Mus musculus Tti1 TELO2-interacting protein 1 homolog

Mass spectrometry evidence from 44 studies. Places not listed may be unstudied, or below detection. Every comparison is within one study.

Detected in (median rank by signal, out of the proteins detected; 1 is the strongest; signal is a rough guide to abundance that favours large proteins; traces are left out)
immortalized macrophages: rank 120 of 4900 (1 study)
fetal liver HSPCs: rank 920 of 3800 (1 study)
dentate gyrus: rank 1900 of 4700 (1 study)
somites: rank 2700 of 7500 (1 study)
anterior presomitic mesoderm: rank 2900 of 7500 (1 study)
posterior presomitic mesoderm: rank 2900 of 7400 (1 study)
thoracic aorta: rank 3200 of 7900 (1 study)
B16-F10 cells: rank 3200 of 7400 (1 study)
lung adenocarcinoma cells: rank 2900 of 5500 (1 study)
embryo head: rank 3500 of 7400 (1 study)
Hoxb8-derived neutrophils: rank 2600 of 3900 (1 study)
spermatogonia: rank 3800 of 7300 (1 study)
activated B cells: rank 3900 of 7800 (2 studies, 3800 to 4000)
activated CD4+ T cells: rank 3000 of 4400 (1 study)
B cells: rank 3900 of 7500 (1 study)
embryonic fibroblasts: rank 3900 of 6900 (3 studies, 1900 to 4600)
CD8+ T cells: rank 4000 of 7300 (2 studies, 3400 to 4600)
Hoxb8 progenitor cells: rank 3200 of 4800 (1 study)
embryonic stem cells: rank 4000 of 7200 (4 studies, 380 to 5300)
iKras PDAC cells: rank 3400 of 5100 (1 study)
spermatocytes: rank 4000 of 7000 (1 study)
blood progenitor cells: rank 4400 of 8300 (1 study)
Hepa 1-6 cells: rank 4400 of 7800 (1 study)
MH22a cells: rank 4000 of 6300 (1 study)
Th17 cells: rank 3900 of 6000 (1 study)
retina: rank 4300 of 6500 (2 studies, 3900 to 4800)
round spermatids: rank 4500 of 7000 (1 study)
ML-1 cells: rank 4800 of 7000 (1 study)
Th2 cells: rank 5000 of 7200 (1 study)
testis: rank 5800 of 8900 (2 studies, 4200 to 7300)
hepatoma cells: rank 5700 of 8600 (1 study)
spinal cord macrophages: rank 5700 of 8400 (1 study)
lung: rank 6500 of 9700 (1 study)

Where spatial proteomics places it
cytoplasm: liver

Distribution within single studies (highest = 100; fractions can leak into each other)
fractions of neural stem cells: cytosol 100, whole 69, nucleus 19

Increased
LPS + IL-4 stimulation vs naive — primary B cells from mouse lymph nodes, activated in culture — quantified only in LPS + IL-4 (n=3)
activated vs naive — primary B cells from mouse lymph nodes — 3.3-fold (n=3)
LPS and IL-4 (24 h) vs naive — CD19+ B cells sorted from lymph nodes of adult C57BL/6 mice — 1.5-fold (n=3)
anti-CD40 + IL-4 (40 h) vs naive — B cells purified from lymph nodes of adult C57BL/6 mice — 2.7-fold (n=3)
anti-IgM (40 h) vs naive — B cells purified from lymph nodes of adult C57BL/6 mice — 3-fold (n=3)
anti-IgM + anti-CD40 (40 h) vs naive — B cells purified from lymph nodes of adult C57BL/6 mice — 3.5-fold (n=3)
anti-IgM + anti-CD40 + IL-4 (40 h) vs naive — B cells purified from lymph nodes of adult C57BL/6 mice — 3.1-fold (n=3)
anti-IgM + IL-4 (40 h) vs naive — B cells purified from lymph nodes of adult C57BL/6 mice — 3.1-fold (n=3)
CD3/CD28 stimulation for 48 h vs not stimulated, Foxk1 knockout — CD8+ T cells from wild-type mice — 2.9-fold (n=4)
72 h of epiblast-like cell induction vs untreated — mouse embryonic stem cells (E14TG2a) differentiated towards epiblast-like cells — 1.8-fold (n=4)
imiquimod with vehicle gel vs vehicle gel only — back skin of adult mice — 2.6-fold (n=6)

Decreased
4 weeks vs 1 week of age — brain of C57BL/6J mice — 1.9-fold (n=9)
low arginine vs normal arginine medium, both with DMSO — mouse MBEC4 brain microvascular endothelial cells — 1.5-fold (n=3)
fluvastatin pre-treatment vs none, both LPS + IL-4 in cholesterol-free medium — splenic B cells from adult C57BL/6J mice — 2.2-fold (n=4)

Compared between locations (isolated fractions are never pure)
nucleus vs whole cell input — mouse neural stem cells — 3.5-fold lower (n=4)
nucleus vs cytosol — mouse neural stem cells — 5.2-fold lower (n=4)